SMC3 (Structural maintenance of chromosomes protein) in Equus caballus

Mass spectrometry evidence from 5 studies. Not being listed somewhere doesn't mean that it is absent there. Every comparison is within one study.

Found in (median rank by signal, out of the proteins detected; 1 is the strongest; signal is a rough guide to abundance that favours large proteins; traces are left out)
right ventricle [no. 700 of 4600 (1 study)]
right atrium [no. 730 of 4800 (1 study)]
left atrium [no. 730 of 4500 (1 study)]
left ventricle [no. 780 of 4500 (1 study)]
myofibroblasts [no. 940 of 3200 (1 study)]
superficial digital flexor tendon [no. 1600 of 4600 (1 study)]
deep digital flexor tendon [no. 1500 of 3900 (1 study)]
common digital extensor tendon [no. 1600 of 3800 (1 study)]
articular cartilage [no. 1600 of 3000 (1 study)]
endometrium [no. 1400 of 2000 (1 study)]